Title: Proteome of human T47D breast cancer cells after RCP (RAB11FIP1) knockdown, with FGF10 stimulation

T47D luminal breast cancer cells were transfected with siRNA against RCP (RAB11FIP1) or with a control siRNA, then stimulated with FGF10. RCP is a Rab11 effector on recycling endosomes that helps return receptors such as EGFR to the cell surface. FGF10 binds FGFR2b and sends the receptor down the recycling route rather than to degradation. Whole-cell protein levels were compared between the two siRNA conditions.

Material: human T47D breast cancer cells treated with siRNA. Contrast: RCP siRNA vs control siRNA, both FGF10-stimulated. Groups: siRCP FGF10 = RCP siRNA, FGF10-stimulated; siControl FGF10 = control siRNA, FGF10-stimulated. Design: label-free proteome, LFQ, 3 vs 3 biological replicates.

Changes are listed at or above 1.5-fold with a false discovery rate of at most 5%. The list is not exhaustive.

Of 2477 proteins tested, none was higher and 1 lower in “siRCP FGF10” than in “siControl FGF10”.

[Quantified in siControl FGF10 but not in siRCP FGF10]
• RAB11FIP1, Rab11 family-interacting protein 1 — 3/3 replicates

The knockdown target, RAB11FIP1, stands out: it was not detected in RCP-depleted cells. Protein levels look broadly similar in the two conditions, with median changes near zero in every cellular compartment, so effects of RCP loss on FGF10 signalling may show more in phosphorylation than in protein abundance.